**Escherichia coli K-12 membrane vesicles, sucrose gradient fraction 4 [1-392 of 1962]**

Escherichia coli K-12 MG1655 total membranes from exponential growth in LB were separated by sucrose density gradient centrifugation into fractions collected from the top. Inner membrane vesicles band higher in the gradient than outer membrane vesicles. This is the fourth fraction from the top.

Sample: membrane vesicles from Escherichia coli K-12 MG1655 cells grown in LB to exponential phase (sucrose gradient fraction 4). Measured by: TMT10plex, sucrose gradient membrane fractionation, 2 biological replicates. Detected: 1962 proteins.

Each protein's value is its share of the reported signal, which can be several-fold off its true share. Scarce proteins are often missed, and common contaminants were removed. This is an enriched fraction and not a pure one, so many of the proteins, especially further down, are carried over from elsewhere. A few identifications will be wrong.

gene name	protein	amount (%)	known location
aceE	Pyruvate dehydrogenase E1 component	3.7	
aceF	Dihydrolipoyllysine-residue acetyltransferase component of pyruvate dehydrogenase complex	2.4	
atpA	ATP synthase subunit alpha	1.8	cell inner membrane
lpdA	Dihydrolipoyl dehydrogenase	1.3	cytoplasm and cell inner membrane
ftsH	ATP-dependent zinc metalloprotease FtsH	1.1	cell inner membrane
atpD	ATP synthase subunit beta	0.87	cell inner membrane
ndh	Type II NADH:quinone oxidoreductase	0.75	cell inner membrane
narG	Respiratory nitrate reductase 1 alpha chain	0.74	cell membrane
secD	Protein translocase subunit SecD	0.66	cell inner membrane
fdoG	Formate dehydrogenase-O major subunit	0.64	periplasm
rpsB	Small ribosomal subunit protein uS2	0.55	
hflK	Modulator of FtsH protease HflK	0.55	cell inner membrane
manX	PTS system mannose-specific EIIAB component	0.55	cytoplasm and cell inner membrane
sdhA	Succinate dehydrogenase flavoprotein subunit	0.54	cell inner membrane
ppiD	Periplasmic chaperone PpiD	0.53	cell inner membrane
acrB	Multidrug efflux pump subunit AcrB	0.52	cell inner membrane
nuoC	NADH-quinone oxidoreductase subunit C/D	0.52	cytoplasm and cell inner membrane
ompA	Outer membrane protein A	0.5	cell outer membrane
frdA	Fumarate reductase flavoprotein subunit	0.49	cell inner membrane
glpD	Aerobic glycerol-3-phosphate dehydrogenase	0.49	cytoplasm
plsB	Glycerol-3-phosphate acyltransferase	0.48	cell inner membrane
atpG	ATP synthase gamma chain	0.47	cell inner membrane
mgtA	Magnesium-transporting ATPase, P-type 1	0.42	cell inner membrane
yidC	Membrane protein insertase YidC	0.41	cell inner membrane
pntA	NAD(P) transhydrogenase subunit alpha	0.41	cell inner membrane
msbA	ATP-dependent lipid A-core flippase	0.41	cell inner membrane
hflC	Modulator of FtsH protease HflC	0.41	cell inner membrane
tufA	Elongation factor Tu 1	0.4	cytoplasm and cell inner membrane
wbbI	Beta-1,6-galactofuranosyltransferase WbbI	0.4	cytoplasm
fruA	PTS system fructose-specific EIIB'BC component	0.39	cell inner membrane
cydA	Cytochrome bd-I ubiquinol oxidase subunit 1	0.39	cell inner membrane
mscK	Mechanosensitive channel MscK	0.38	cell inner membrane
ptsG	PTS system glucose-specific EIICB component	0.37	cell inner membrane
rplE	Large ribosomal subunit protein uL5	0.36	
yqjD	Uncharacterized protein YqjD	0.36	cell inner membrane
atpF	ATP synthase subunit b	0.36	cell inner membrane
ompC	Outer membrane porin C	0.36	cell outer membrane
fdnG	Formate dehydrogenase, nitrate-inducible, major subunit	0.35	periplasm
nuoG	NADH-quinone oxidoreductase subunit G	0.35	cytoplasm and cell inner membrane
ydgA	Protein YdgA	0.35	cell inner membrane
secA	Protein translocase subunit SecA	0.34	cell inner membrane and cytoplasm
mdoH	Glucans biosynthesis glucosyltransferase H	0.34	cell inner membrane
sdaC	Serine transporter SdaC	0.34	cell inner membrane
mrcA	Penicillin-binding protein 1A	0.34	cell inner membrane
dacA	D-alanyl-D-alanine carboxypeptidase DacA	0.33	cell inner membrane
ompF	Outer membrane porin F	0.33	cell outer membrane
narH	Respiratory nitrate reductase 1 beta chain	0.33	cell membrane
bamA	Outer membrane protein assembly factor BamA	0.32	cell outer membrane
mrcB	Penicillin-binding protein 1B	0.32	cell inner membrane
gcd	Quinoprotein glucose dehydrogenase	0.32	cell inner membrane
cyoA	Cytochrome bo(3) ubiquinol oxidase subunit 2	0.32	cell inner membrane
nuoI	NADH-quinone oxidoreductase subunit I	0.32	cell inner membrane
rne	Ribonuclease E	0.32	cytoplasm and cell inner membrane
aas	Bifunctional protein Aas	0.3	cell inner membrane
potA	Spermidine/putrescine import ATP-binding protein PotA	0.3	cell inner membrane
wzzB	Chain length determinant protein	0.3	cell inner membrane
dacC	D-alanyl-D-alanine carboxypeptidase DacC	0.28	cell inner membrane
damX	Cell division protein DamX	0.28	cell inner membrane
btsT	Pyruvate/proton symporter BtsT	0.28	cell inner membrane
mdoB	Phosphoglycerol transferase I	0.28	cell inner membrane
acrA	Multidrug efflux pump subunit AcrA	0.27	cell inner membrane
sdhB	Succinate dehydrogenase iron-sulfur subunit	0.27	cell inner membrane
dld	Quinone-dependent D-lactate dehydrogenase	0.27	cell inner membrane
pntB	NAD(P) transhydrogenase subunit beta	0.27	cell inner membrane
oppF	Oligopeptide transport ATP-binding protein OppF	0.27	cell inner membrane
dmsA	Dimethyl sulfoxide reductase DmsA	0.27	cell membrane
adhE	Bifunctional aldehyde-alcohol dehydrogenase AdhE	0.27	
dnaK	Chaperone protein DnaK	0.27	cytoplasm and cell inner membrane
secY	Protein translocase subunit SecY	0.27	cell inner membrane
pyrD	Dihydroorotate dehydrogenase (quinone)	0.26	cell membrane
zntA	Zinc/cadmium/lead-transporting P-type ATPase	0.26	cell inner membrane
yajC	Sec translocon accessory complex subunit YajC	0.25	cell inner membrane
glpT	Glycerol-3-phosphate transporter	0.25	cell inner membrane
cyoB	Cytochrome bo(3) ubiquinol oxidase subunit 1	0.24	cell inner membrane
rplA	Large ribosomal subunit protein uL1	0.24	
sohB	Probable protease SohB	0.24	cell inner membrane
ompT	Protease 7	0.24	cell outer membrane
ftsI	Peptidoglycan D,D-transpeptidase FtsI	0.23	cell inner membrane
ffh	Signal recognition particle protein	0.23	cytoplasm
malK	Maltose/maltodextrin import ATP-binding protein MalK	0.22	cell inner membrane
manZ	PTS system mannose-specific EIID component	0.22	cell inner membrane
pqiB	Intermembrane transport protein PqiB	0.22	cell inner membrane
glyS	Glycine--tRNA ligase beta subunit	0.22	cytoplasm
rpoB	DNA-directed RNA polymerase subunit beta	0.22	
rplM	Large ribosomal subunit protein uL13	0.22	
eptC	Phosphoethanolamine transferase EptC	0.22	cell inner membrane
lldD	L-lactate dehydrogenase	0.21	cell inner membrane
mrdA	Peptidoglycan D,D-transpeptidase MrdA	0.21	cell inner membrane
rpsC	Small ribosomal subunit protein uS3	0.21	
fruB	Multiphosphoryl transfer protein	0.2	cytoplasm
nagE	PTS system N-acetylglucosamine-specific EIICBA component	0.2	cell inner membrane
oppD	Oligopeptide transport ATP-binding protein OppD	0.2	cell inner membrane
treB	PTS system trehalose-specific EIIBC component	0.2	cell inner membrane
rpoC	DNA-directed RNA polymerase subunit beta'	0.2	
waaU	Putative lipopolysaccharide heptosyltransferase 4	0.2	
copA	Copper-exporting P-type ATPase	0.2	cell inner membrane and cytoplasm
sppA	Protease 4	0.2	cell inner membrane
gadC	Glutamate/gamma-aminobutyrate antiporter	0.19	cell inner membrane
wbbK	Putative glycosyltransferase WbbK	0.19	cell inner membrane
mltG	Endolytic murein transglycosylase	0.19	cell inner membrane
rpsA	Small ribosomal subunit protein bS1	0.19	cytoplasm
rcsD	Phosphotransferase RcsD	0.19	cell inner membrane
mscM	Miniconductance mechanosensitive channel MscM	0.19	cell inner membrane
cydD	Glutathione/L-cysteine transport system ATP-binding/permease protein CydD	0.19	cell inner membrane
rpsJ	Small ribosomal subunit protein uS10	0.19	
pitA	Low-affinity inorganic phosphate transporter PitA	0.19	cell inner membrane
ydiJ	D-2-hydroxyglutarate dehydrogenase	0.19	
arcB	Aerobic respiration control sensor protein ArcB	0.19	cell inner membrane
tolA	Tol-Pal system protein TolA	0.19	cell inner membrane
pdeK	Probable cyclic di-GMP phosphodiesterase PdeK	0.18	cell membrane
mtlA	PTS system mannitol-specific EIICBA component	0.18	cell inner membrane
mukB	Chromosome partition protein MukB	0.18	cytoplasm and nucleoid
yfhM	Alpha-2-macroglobulin	0.17	cell inner membrane
letB	Lipophilic envelope-spanning tunnel protein B	0.17	cell inner membrane
wzzE	ECA polysaccharide chain length modulation protein	0.17	cell inner membrane
tnaA	Tryptophanase	0.17	cytoplasm
rplV	Large ribosomal subunit protein uL22	0.17	
fdoH	Formate dehydrogenase-O iron-sulfur subunit	0.17	cell membrane
nuoF	NADH-quinone oxidoreductase subunit F	0.17	
clpB	Chaperone protein ClpB	0.17	cytoplasm
yhjG	AsmA family protein YhjG	0.17	cell inner membrane
gyrB	DNA gyrase subunit B	0.17	cytoplasm
fadE	Acyl-coenzyme A dehydrogenase	0.17	
nuoB	NADH-quinone oxidoreductase subunit B	0.16	cell inner membrane
sucA	2-oxoglutarate dehydrogenase E1 component	0.16	
lepB	Signal peptidase I	0.16	cell inner membrane
hemY	Protein HemY	0.16	cell inner membrane
rho	Transcription termination factor Rho	0.16	
ftsN	Cell division protein FtsN	0.16	cell inner membrane
lptD	LPS-assembly protein LptD	0.16	cell outer membrane
yadG	Uncharacterized ABC transporter ATP-binding protein YadG	0.16	
rplJ	Large ribosomal subunit protein uL10	0.16	
metQ	D-methionine-binding lipoprotein MetQ	0.16	cell membrane
emrA	Multidrug export protein EmrA	0.16	cell inner membrane
atpC	ATP synthase epsilon chain	0.16	cell inner membrane
zapG	Z-ring associated protein G	0.16	cell inner membrane
nupC	Nucleoside permease NupC	0.16	cell inner membrane
secF	Protein translocase subunit SecF	0.15	cell inner membrane
fhuA	Ferrichrome outer membrane transporter/phage receptor	0.15	cell outer membrane
rbsA	Ribose import ATP-binding protein RbsA	0.15	cell inner membrane
mglA	Galactose/methyl galactoside import ATP-binding protein MglA	0.15	cell inner membrane
atpH	ATP synthase subunit delta	0.15	cell inner membrane
lptG	Lipopolysaccharide export system permease protein LptG	0.15	cell inner membrane
atpB	ATP synthase subunit a	0.15	cell inner membrane
wecG	UDP-N-acetyl-D-mannosaminuronic acid transferase	0.15	
mreC	Cell shape-determining protein MreC	0.15	cell inner membrane
tamB	Translocation and assembly module subunit TamB	0.15	cell inner membrane
pstB	Phosphate import ATP-binding protein PstB	0.15	cell inner membrane
sucB	Dihydrolipoyllysine-residue succinyltransferase component of 2-oxoglutarate dehydrogenase complex	0.14	
yrfF	Putative membrane protein IgaA homolog	0.14	cell inner membrane
dcrB	Inner membrane lipoprotein DcrB	0.14	cell membrane
fusA	Elongation factor G	0.14	cytoplasm
lon	Lon protease	0.14	cytoplasm
fecA	Fe(3+) dicitrate transport protein FecA	0.14	cell outer membrane
rplD	Large ribosomal subunit protein uL4	0.14	
tmaR	Pole-localizer protein TmaR	0.14	cytoplasm
oppC	Oligopeptide transport system permease protein OppC	0.14	cell inner membrane
ompX	Outer membrane protein X	0.14	cell outer membrane
ybdG	Mechanosensing system component YbdG	0.13	cell inner membrane
lolC	Lipoprotein-releasing system transmembrane protein LolC	0.13	cell inner membrane
rhlB	ATP-dependent RNA helicase RhlB	0.13	cytoplasm
rpsT	Small ribosomal subunit protein bS20	0.13	
lepA	Elongation factor 4	0.13	cell inner membrane
rpsD	Small ribosomal subunit protein uS4	0.13	
dadA	D-amino acid dehydrogenase	0.13	cell inner membrane
asmA	Protein AsmA	0.13	cell inner membrane
yibN	Uncharacterized protein YibN	0.13	
waaJ	Lipopolysaccharide 1,2-glucosyltransferase	0.13	cell inner membrane
yfdI	Uncharacterized protein YfdI	0.13	cell membrane
rsxC	Ion-translocating oxidoreductase complex subunit C	0.13	cell inner membrane
djlA	Co-chaperone protein DjlA	0.13	cell inner membrane
feoB	Fe(2+) transporter FeoB	0.13	cell inner membrane
ubiB	Probable protein kinase UbiB	0.13	cell inner membrane
ftsY	Signal recognition particle receptor FtsY	0.13	cell inner membrane and cytoplasm
dacB	D-alanyl-D-alanine carboxypeptidase DacB	0.13	periplasm
rodZ	Cytoskeleton protein RodZ	0.13	cell inner membrane
yhiI	Uncharacterized protein YhiI	0.13	
pal	Peptidoglycan-associated lipoprotein	0.12	cell outer membrane
mdtE	Multidrug resistance protein MdtE	0.12	cell inner membrane
tolC	Outer membrane protein TolC	0.12	cell outer membrane
ycbZ	Putative Lon protease homolog	0.12	
wbbJ	Putative lipopolysaccharide biosynthesis O-acetyl transferase WbbJ	0.12	
ygiM	Uncharacterized protein YgiM	0.12	membrane
rplO	Large ribosomal subunit protein uL15	0.12	
tig	Trigger factor	0.12	cytoplasm
rapA	RNA polymerase-associated protein RapA	0.12	
psd	Phosphatidylserine decarboxylase proenzyme	0.12	cell membrane
bamB	Outer membrane protein assembly factor BamB	0.12	cell outer membrane
srlE	PTS system glucitol/sorbitol-specific EIIB component	0.12	cell inner membrane
ybjX	Uncharacterized protein YbjX	0.12	
clsA	Cardiolipin synthase A	0.12	cell inner membrane
yfgM	Ancillary SecYEG translocon subunit	0.12	cell inner membrane
rseP	Regulator of sigma-E protease RseP	0.12	cell inner membrane
envC	Murein hydrolase activator EnvC	0.12	periplasm
nrdA	Ribonucleoside-diphosphate reductase 1 subunit alpha	0.12	
fadJ	Fatty acid oxidation complex subunit alpha	0.12	cytoplasm
infB	Translation initiation factor IF-2	0.12	cytoplasm
ftsX	Cell division protein FtsX	0.12	cell inner membrane
mscS	Small-conductance mechanosensitive channel	0.12	cell inner membrane
groEL	Chaperonin GroEL	0.11	cytoplasm
yhdP	Intermembrane phospholipid transporter YhdP	0.11	cell inner membrane
rpoD	RNA polymerase sigma factor RpoD	0.11	cytoplasm
htpG	Chaperone protein HtpG	0.11	cytoplasm and cell inner membrane
yfdH	Prophage bactoprenol glucosyl transferase homolog	0.11	cell inner membrane
clpA	ATP-dependent Clp protease ATP-binding subunit ClpA	0.11	
elaB	Protein ElaB	0.11	cell inner membrane
malF	Maltose/maltodextrin transport system permease protein MalF	0.11	cell inner membrane
hemX	Protein HemX	0.11	cell inner membrane
cydC	Glutathione/L-cysteine transport system ATP-binding/permease protein CydC	0.11	cell inner membrane
ftsZ	Cell division protein FtsZ	0.11	cytoplasm
proP	Proline/betaine transporter	0.11	cell inner membrane
waaQ	Lipopolysaccharide heptosyltransferase 3	0.11	
narX	Nitrate/nitrite sensor protein NarX	0.11	cell inner membrane
fliF	Flagellar M-ring protein	0.11	cell inner membrane and bacterial flagellum basal body
slyB	Outer membrane lipoprotein SlyB	0.11	cell outer membrane
murG	UDP-N-acetylglucosamine--N-acetylmuramyl-(pentapeptide) pyrophosphoryl-undecaprenol N-acetylglucosamine transferase	0.11	cell inner membrane
rmuC	DNA recombination protein RmuC	0.11	
waaS	Lipopolysaccharide core biosynthesis protein WaaS	0.11	
ybaL	Putative cation/proton antiporter YbaL	0.11	cell inner membrane
gatC	PTS system galactitol-specific EIIC component	0.11	cell inner membrane
ybhG	UPF0194 membrane protein YbhG	0.11	periplasm
lhgD	L-2-hydroxyglutarate dehydrogenase	0.11	cell inner membrane
dnaA	Chromosomal replication initiator protein DnaA	0.11	cytoplasm and nucleoid
lptB	Lipopolysaccharide export system ATP-binding protein LptB	0.1	cytoplasm and cell inner membrane
rplT	Large ribosomal subunit protein bL20	0.1	
waaA	3-deoxy-D-manno-octulosonic acid transferase	0.1	cell inner membrane
hdeD	Protein HdeD	0.1	cell inner membrane
gatZ	D-tagatose-1,6-bisphosphate aldolase subunit GatZ	0.1	
pssA	CDP-diacylglycerol--serine O-phosphatidyltransferase PssA	0.1	cytoplasm and cell inner membrane
nanT	Sialic acid transporter NanT	0.1	cell inner membrane
oppB	Oligopeptide transport system permease protein OppB	0.1	cell inner membrane
ubiA	4-hydroxybenzoate octaprenyltransferase	0.1	cell inner membrane
der	GTPase Der	0.1	
yicH	AsmA family protein YicH	0.1	cell inner membrane
rcsC	Sensor histidine kinase RcsC	0.1	cell inner membrane
alaS	Alanine--tRNA ligase	0.1	cytoplasm
lpoA	Penicillin-binding protein activator LpoA	0.1	cell outer membrane
rplF	Large ribosomal subunit protein uL6	0.1	
lipA	Lipoyl synthase	0.1	cytoplasm
dtpA	Dipeptide and tripeptide permease A	0.1	cell inner membrane
rpsH	Small ribosomal subunit protein uS8	0.1	
mdtF	Multidrug resistance protein MdtF	0.1	cell inner membrane
purB	Adenylosuccinate lyase	0.1	
btuB	Vitamin B12 transporter BtuB	0.099	cell outer membrane
qmcA	Protein QmcA	0.099	cell inner membrane
pflB	Formate acetyltransferase 1	0.099	cytoplasm
rpmC	Large ribosomal subunit protein uL29	0.098	
rplC	Large ribosomal subunit protein uL3	0.098	
cydB	Cytochrome bd-I ubiquinol oxidase subunit 2	0.097	cell inner membrane
minD	Septum site-determining protein MinD	0.097	cell inner membrane
yqeG	Inner membrane transport protein YqeG	0.096	cell inner membrane
acnB	Aconitate hydratase B	0.096	
purA	Adenylosuccinate synthetase	0.095	cytoplasm
malP	Maltodextrin phosphorylase	0.095	
ybjL	Putative transport protein YbjL	0.095	cell membrane
bamC	Outer membrane protein assembly factor BamC	0.095	cell outer membrane
corA	Magnesium transport protein CorA	0.095	cell inner membrane
ybbO	Uncharacterized oxidoreductase YbbO	0.094	
mreB	Cell shape-determining protein MreB	0.094	cytoplasm
plaP	Low-affinity putrescine importer PlaP	0.094	cell inner membrane
htpX	Protease HtpX	0.094	cell inner membrane
dppD	Dipeptide transport ATP-binding protein DppD	0.093	cell inner membrane
glnQ	Glutamine transport ATP-binding protein GlnQ	0.093	cell inner membrane
pgsA	CDP-diacylglycerol--glycerol-3-phosphate 3-phosphatidyltransferase	0.093	cell inner membrane
ftsK	DNA translocase FtsK	0.093	cell inner membrane
accC	Biotin carboxylase	0.093	
dctA	Aerobic C4-dicarboxylate transport protein	0.092	cell inner membrane
recA	Protein RecA	0.092	cytoplasm
dsdX	D-serine transporter DsdX	0.091	cell inner membrane
rpsE	Small ribosomal subunit protein uS5	0.091	
ettA	Energy-dependent translational throttle protein EttA	0.091	cytoplasm
yjbB	Putative inorganic phosphate export protein YjbB	0.09	cell inner membrane
kbp	Potassium binding protein Kbp	0.09	cytoplasm
pyrG	CTP synthase	0.09	cytoplasm
waaY	Lipopolysaccharide core heptose(II) kinase WaaY	0.09	
TYPA	GTP-binding protein TypA/BipA	0.089	
degP	Periplasmic serine endoprotease DegP	0.089	cell inner membrane
waaP	Lipopolysaccharide core heptose(I) kinase WaaP	0.089	
waaC	Lipopolysaccharide heptosyltransferase 1	0.089	cell inner membrane
yjcE	Uncharacterized Na(+)/H(+) exchanger YjcE	0.089	cell inner membrane
lolD	Lipoprotein-releasing system ATP-binding protein LolD	0.088	cell inner membrane
macA	Macrolide export protein MacA	0.088	cell inner membrane
cdh	CDP-diacylglycerol pyrophosphatase	0.087	cell inner membrane
mlaF	Intermembrane phospholipid transport system ATP-binding protein MlaF	0.087	cell inner membrane
mscL	Large-conductance mechanosensitive channel	0.087	cell inner membrane
ftsE	Cell division ATP-binding protein FtsE	0.087	cell inner membrane
pepA	Cytosol aminopeptidase	0.086	
frdB	Fumarate reductase iron-sulfur subunit	0.086	cell inner membrane
sdaB	L-serine dehydratase 2	0.086	
gntT	High-affinity gluconate transporter	0.085	cell inner membrane
rpsG	Small ribosomal subunit protein uS7	0.085	
glpC	Anaerobic glycerol-3-phosphate dehydrogenase subunit C	0.085	cell inner membrane
lpxL	Lipid A biosynthesis lauroyltransferase	0.084	cell inner membrane
csrD	RNase E specificity factor CsrD	0.083	cell membrane
yghJ	Putative lipoprotein AcfD homolog	0.083	cell inner membrane
rplB	Large ribosomal subunit protein uL2	0.083	
waaZ	Probable 3-deoxy-manno-octulosonic acid transferase	0.083	cytoplasm
wecA	Undecaprenyl-phosphate alpha-N-acetylglucosaminyl 1-phosphate transferase	0.083	cell inner membrane
envZ	Sensor histidine kinase EnvZ	0.082	cell inner membrane
proV	Glycine betaine/proline betaine transport system ATP-binding protein ProV	0.082	cell inner membrane
rpmB	Large ribosomal subunit protein bL28	0.082	
mraY	Phospho-N-acetylmuramoyl-pentapeptide-transferase	0.082	cell inner membrane
waaO	Lipopolysaccharide glucosyltransferase WaaO	0.081	
tsx	Nucleoside-specific channel-forming protein Tsx	0.081	cell outer membrane
mdlA	Multidrug resistance-like ATP-binding protein MdlA	0.081	cell inner membrane
macB	Macrolide export ATP-binding/permease protein MacB	0.081	cell inner membrane
barA	Signal transduction histidine-protein kinase BarA	0.081	cell inner membrane
lamB	Maltoporin	0.081	cell outer membrane
yojI	ABC transporter ATP-binding/permease protein YojI	0.081	cell inner membrane
gatY	D-tagatose-1,6-bisphosphate aldolase subunit GatY	0.081	
lptF	Lipopolysaccharide export system permease protein LptF	0.081	cell inner membrane
uup	ATP-binding protein Uup	0.08	cytoplasm
cadC	Transcriptional activator CadC	0.08	cell inner membrane
htrL	Protein HtrL	0.08	
mlc	DNA-binding transcriptional repressor Mlc	0.08	cytoplasm
fadI	3-ketoacyl-CoA thiolase FadI	0.08	cytoplasm
mlaD	Intermembrane phospholipid transport system binding protein MlaD	0.079	cell inner membrane
mfd	Transcription-repair-coupling factor	0.079	cytoplasm
bcsB	Cyclic di-GMP-binding protein	0.079	cell inner membrane
clpX	ATP-dependent Clp protease ATP-binding subunit ClpX	0.078	
tolQ	Tol-Pal system protein TolQ	0.078	cell inner membrane
nusG	Transcription termination/antitermination protein NusG	0.078	
plsC	1-acyl-sn-glycerol-3-phosphate acyltransferase	0.077	cell inner membrane
etk	Tyrosine-protein kinase etk	0.077	cell inner membrane
fruK	1-phosphofructokinase	0.077	
glpK	Glycerol kinase	0.077	
rplI	Large ribosomal subunit protein bL9	0.077	
pta	Phosphate acetyltransferase	0.077	cytoplasm
lpxM	Lipid A biosynthesis myristoyltransferase	0.077	cell inner membrane
ptsI	Phosphoenolpyruvate-protein phosphotransferase	0.077	cytoplasm
pdeI	Probable cyclic di-GMP phosphodiesterase PdeI	0.076	cell membrane
trkA	Trk system potassium uptake protein TrkA	0.076	cell inner membrane
rpsM	Small ribosomal subunit protein uS13	0.076	
paeA	Polyamine export protein	0.076	cell inner membrane
fadL	Long-chain fatty acid transport protein	0.075	cell outer membrane
rplS	Large ribosomal subunit protein bL19	0.075	
pnp	Polyribonucleotide nucleotidyltransferase	0.075	cytoplasm
pdeA	Probable cyclic di-GMP phosphodiesterase PdeA	0.075	cell membrane
sapD	Putrescine export system ATP-binding protein SapD	0.075	cell inner membrane
znuC	Zinc import ATP-binding protein ZnuC	0.075	cell inner membrane
blc	Outer membrane lipoprotein Blc	0.075	cell outer membrane
gltL	Glutamate/aspartate import ATP-binding protein GltL	0.074	cell inner membrane
rplK	Large ribosomal subunit protein uL11	0.074	
nirB	Nitrite reductase (NADH) large subunit	0.074	
lolE	Lipoprotein-releasing system transmembrane protein LolE	0.074	cell inner membrane
kup	Low affinity potassium transport system protein Kup	0.074	cell inner membrane
dcuS	Sensor histidine kinase DcuS	0.073	cell inner membrane
dgcJ	Probable diguanylate cyclase DgcJ	0.073	cell inner membrane
wecF	TDP-N-acetylfucosamine:lipid II N-acetylfucosaminyltransferase	0.073	cell inner membrane
dnaJ	Chaperone protein DnaJ	0.072	cytoplasm
kefC	Glutathione-regulated potassium-efflux system protein KefC	0.072	cell inner membrane
aceA	Isocitrate lyase	0.072	
cpxA	Sensor histidine kinase CpxA	0.072	cell inner membrane
phoQ	Sensor protein PhoQ	0.071	cell inner membrane
gltP	Proton/glutamate-aspartate symporter	0.071	cell inner membrane
deaD	ATP-dependent RNA helicase DeaD	0.071	cytoplasm
sapA	Probable ABC transporter periplasmic-binding protein SapA	0.071	periplasm
zipA	Cell division protein ZipA	0.071	cell inner membrane
accD	Acetyl-coenzyme A carboxylase carboxyl transferase subunit beta	0.071	cytoplasm
tdcB	L-threonine dehydratase catabolic TdcB	0.07	
rbbA	Ribosome-associated ATPase	0.07	cell inner membrane
dppF	Dipeptide transport ATP-binding protein DppF	0.07	cell inner membrane
hldE	Bifunctional protein HldE	0.07	
glpA	Anaerobic glycerol-3-phosphate dehydrogenase subunit A	0.07	cell inner membrane
yhhM	Uncharacterized protein YhhM	0.069	
dsbD	Thiol:disulfide interchange protein DsbD	0.069	cell inner membrane
speA	Biosynthetic arginine decarboxylase	0.069	periplasm
yejM	Inner membrane protein YejM	0.069	cell inner membrane
yegH	UPF0053 protein YegH	0.069	cell membrane
yfjD	UPF0053 inner membrane protein YfjD	0.069	cell inner membrane
kdpD	Sensor protein KdpD	0.069	cell inner membrane
lnt	Apolipoprotein N-acyltransferase	0.068	cell inner membrane
metN	Methionine import ATP-binding protein MetN	0.068	cell inner membrane
rplN	Large ribosomal subunit protein uL14	0.068	
prc	Tail-specific protease	0.068	cell inner membrane
yqjE	Inner membrane protein YqjE	0.068	cell inner membrane
focA	Formate channel FocA	0.068	cell inner membrane
rpsI	Small ribosomal subunit protein uS9	0.068	
dolP	Outer membrane lipoprotein DolP	0.068	cell outer membrane
hemG	Protoporphyrinogen IX dehydrogenase [quinone]	0.068	cell inner membrane
glrK	Sensor histidine kinase GlrK	0.068	cell inner membrane
hybC	Hydrogenase-2 large chain	0.067	cell membrane
proB	Glutamate 5-kinase	0.067	cytoplasm
tdcC	Threonine/serine transporter TdcC	0.067	cell inner membrane
cstA	Peptide transporter CstA	0.067	cell inner membrane
lolB	Outer-membrane lipoprotein LolB	0.067	cell outer membrane
ygiB	UPF0441 protein YgiB	0.067	
accA	Acetyl-coenzyme A carboxylase carboxyl transferase subunit alpha	0.067	cytoplasm
ydcL	Uncharacterized lipoprotein YdcL	0.067	cell membrane
sdhC	Succinate dehydrogenase cytochrome b556 subunit	0.067	cell inner membrane
gyrA	DNA gyrase subunit A	0.067	cytoplasm
pdeN	Probable cyclic di-GMP phosphodiesterase PdeN	0.067	cell inner membrane

The pyruvate dehydrogenase components AceE and AceF lead this fraction, with LpdA also near the top, alongside inner membrane proteins such as ATP synthase, FtsH, Ndh, NarG and SecD. Outer membrane proteins like OmpA, OmpC and BamA appear at lower levels than in denser fractions.